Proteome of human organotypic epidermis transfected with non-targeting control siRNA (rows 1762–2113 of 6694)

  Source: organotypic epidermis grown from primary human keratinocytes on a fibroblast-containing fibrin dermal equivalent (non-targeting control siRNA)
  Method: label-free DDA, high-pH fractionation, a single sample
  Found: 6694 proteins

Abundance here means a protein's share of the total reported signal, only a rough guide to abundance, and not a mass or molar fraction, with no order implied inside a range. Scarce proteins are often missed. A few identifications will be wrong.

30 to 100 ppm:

  AAAS
  AACS
  ABCC1
  ABCF2
  ABCF3
  ABHD11
  ABHD14B
  ABHD17B
  ABLIM1
  ACBD3
  ACO1
  ACOT13
  ACP7
  ACSS2
  ADD3
  ADIRF
  ADPRS
  ADSS2
  AFG3L2
  AGO2
  AKTIP
  ANKHD1
  ANKRD13A
  API5
  APP
  ARFGEF2
  ARHGAP17
  ARHGAP32
  ARL6IP5
  ARSA
  ASPH
  ATG3
  BCLAF1
  BRCC3
  BROX
  BUB3
  C6orf132
  CAMSAP3
  CARM1
  CARS2
  CASP3
  CASP4
  CC2D1A
  CCDC22
  CD14
  CD44
  CDC42BPG
  CDC5L
  CDV3
  CEACAM1
  CERS3
  CHORDC1
  CKB
  CLNS1A
  COASY
  COG6
  COL7A1
  COMMD9
  COPS8
  CRK
  CSTF3
  CWH43
  CYP4F3
  DAAM1
  DCPS
  DDI2
  DDX18
  DDX42
  DHRS11
  DHX36
  DIABLO
  DICER1
  DMXL1
  DNAJC3
  DNAJC7
  DOCK6
  DPP9
  DTX3L
  EFHD2
  EHD2
  EHHADH
  EIF2B4
  EIF2B5
  EIF4B
  ELMO3
  EML4
  EPS15
  ERBIN
  erh
  FAM25G/FAM25C/FAM25A
  FAM83A
  FAM83B
  FAM91A1
  FAM98A
  FARP2
  FUBP3
  FUCA1
  FXR1
  GALNT2
  GALNT6
  GAR1
  GBP2
  GDA
  GDPD3
  GFPT1
  GIGYF2
  GMFB
  GMPR2
  GMPS
  GNB4
  GNL1
  GOPC
  GORASP2
  GOSR2
  GPC1
  GRK2
  GTF3C1
  Gtpbp1
  H3-7
  HAGH
  HCFC1
  HEL-S-273
  HSBP1
  HSPA2
  IER3IP1
  IGF2BP2
  ILK
  IMPA2
  INTS1
  INTS3
  IST1
  ITGA5
  ITM2B
  ITPA
  KCTD4
  KPNA1
  LACTB
  LEMD2
  LIMK2
  LLGL2
  LMO7
  LRRC8A
  LRSAM1
  LSM2
  LUC7L2/FMC1
  MACC1
  MACROH2A2
  MAGOHB
  MAP3K4
  MAP7
  MAP7D1
  MAPRE2
  MAST4
  MCU
  MFF
  MFGE8
  MMUT
  MRPL19
  MRPL3
  MRPL37
  MRPS22
  MRPS9
  MTCH1
  MTDH
  MTHFD1L
  MTMR1
  MYO9B
  N4BP1
  NAA25
  NAPG
  ND5
  NDUFA4
  NDUFV2
  NFKB1
  NIPSNAP2
  NLN
  NPEPL1
  NUBP2
  NUP88
  OCIAD1
  ODR4
  OGT
  OSBPL3
  OSBPL9
  OSGEP
  PACSIN2
  PAIP1
  PBXIP1
  PDE12
  PEDS1
  PELP1
  PEX11B
  PFAS
  PFDN2
  PFKFB2
  PGM3
  PGRMC1
  PHPT1
  PI4K2A
  PIGS
  PIK3R4
  PITPNA
  PKN2
  PLCB3
  PLCXD1
  PLOD1
  PLOD3
  POLR2A
  PPCS
  PPFIBP1
  PPM1F
  PPP1R14B
  PPP2R2D
  PRCP
  PRDX4
  PRKAR1A
  PRPF40A
  PRRC1
  PRSS8
  PSAPL1
  PSPC1
  PTCD3
  PTK2
  PTK7
  PTPN1
  PTPRF
  PUM3
  PWP1
  Q59EZ3 (Cation-independent mannose-6-phosphate receptor)
  QSOX1
  RAB35
  RAE1
  RAI14
  RBBP9
  RBM12
  RBM14
  RBM25
  RCN1
  RDX
  RELA
  REXO2
  RHOG
  RHOT2
  RIC8A
  RLIG1
  RPA3
  RPL19
  RPP30
  RPRD1B
  RRAD
  RRAGA/RRAGB
  RRM1
  RRP12
  RSU1
  S100A13
  SARS2
  SART3
  SBDS
  SBF1
  SCAMP1
  SCAMP4
  SCO1
  SDHC
  SEC63
  SEL1L
  SELENOI
  SEPTIN11
  SERPINA3
  SF3A3
  SF3B5
  SH2D4A
  SIRT2
  SLC1A5
  SMARCA4
  SMARCA5
  SMARCC2
  SMC3
  SMCHD1
  SMPD4
  SNRPD2
  SNRPD3
  SNX6
  SPCS3
  SPRYD4
  SPTLC2
  SQSTM1
  SRC
  SRPK1
  SRSF10
  SSH3
  STAP2
  STAT2
  STK11IP
  STK38
  STK39
  STRIP1
  STRN3
  STX12
  STX7
  SUGT1
  SUN1
  TACC2
  TAP2
  TAX1BP3
  TBC1D17
  TBCE
  TBK1
  TCAF2
  TCHHL1
  TCIRG1
  TGM5
  THBS1
  THOC2
  TIAL1
  TIMM13
  TIMM8A
  TKFC
  TM7SF2
  TMED5
  TMEM109
  TMX1
  TOP1
  TOR1A
  TP53I3
  TTC39B
  TUBB4A
  TUBG1
  TXNRD2
  UBA5
  UBE2L6
  UBQLN4
  UBXN6
  UFD1
  UPP1
  UQCRB
  UROD
  VAMP7
  VAPB
  VPS13D
  VPS26B
  VPS33A
  VPS36
  VPS37B
  WDR36
  WDR81
  YARS2
  YBX3
  YKT6
  YOD1
  YTHDC2
  ZW10
  ZZEF1